Cd109, Protein Cd109 in Rattus norvegicus

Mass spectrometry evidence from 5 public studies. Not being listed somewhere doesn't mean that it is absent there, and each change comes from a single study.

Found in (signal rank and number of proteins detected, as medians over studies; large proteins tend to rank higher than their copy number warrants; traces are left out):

RCS cells — rank 1200 of 3400 (1 study)
heart — rank 3400 of 6700 (1 study)
R28 cells — rank 2800 of 4200 (1 study)
testis — rank 3400 of 5600 (1 study)

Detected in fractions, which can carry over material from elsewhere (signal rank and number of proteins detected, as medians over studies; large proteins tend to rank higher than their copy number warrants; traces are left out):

L6 myoblasts, membranes — rank 200 of 6200 (1 study)

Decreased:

1 day of differentiation vs undifferentiated myoblasts [membrane-enriched fraction of rat L6 myoblast cell line differentiated into myotubes]: 1.8× (n=3)
3 days of differentiation vs undifferentiated myoblasts [membrane-enriched fraction of rat L6 myoblast cell line differentiated into myotubes]: 3.7× (n=3)
7-day myotubes vs undifferentiated myoblasts [membrane-enriched fraction of rat L6 myoblast cell line differentiated into myotubes]: 4.8× (n=3)